**idhg-2 (Isocitrate dehydrogenase), Caenorhabditis elegans**

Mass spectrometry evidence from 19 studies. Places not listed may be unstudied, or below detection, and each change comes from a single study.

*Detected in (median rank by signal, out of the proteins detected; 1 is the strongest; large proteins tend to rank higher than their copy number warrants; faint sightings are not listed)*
- dauer larva | #120 of 3100 (1 study)
- larva | #210 of 3300 (1 study)
- young adult | #1300 of 5200 (2 studies, 1100 to 1400)
- whole animal | #1300 of 5000 (3 studies, 1200 to 1700)
- whole organism | #1200 of 4100 (6 studies, 1000 to 1600)
- whole body | #1600 of 5100 (3 studies, 1000 to 1700)
- L4 larva | #910 of 1700 (1 study)

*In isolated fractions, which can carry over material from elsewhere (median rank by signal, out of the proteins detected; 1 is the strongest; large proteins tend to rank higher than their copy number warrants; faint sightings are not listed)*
- whole-animal lysate, insoluble fraction | #510 of 2700 (1 study)
- whole-animal lysate, soluble fraction | #970 of 4000 (1 study)
- whole animal, insoluble fraction | #1000 of 3900 (1 study)

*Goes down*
- single whole adult Caenorhabditis elegans worms | adult day 10 vs adult day 5 | 2× (n=10)
- insoluble protein aggregates from Caenorhabditis elegans | day 6 vs day 0, wild type | 2.8× (n=3)
- whole adult C. elegans worms | day 5 vs day 1 of adulthood, wild type | 2.8× (n=4)
- young adult Caenorhabditis elegans worms | vhl-1(ok161) mutant vs wild type | 1.7× (n=3)
- whole 4-day-old adult Caenorhabditis elegans EG1285 unc-47p::GFP GABAergic reporter worms | 200 µg/mL silica nanoparticles vs water mock control | 1.5× (n=6)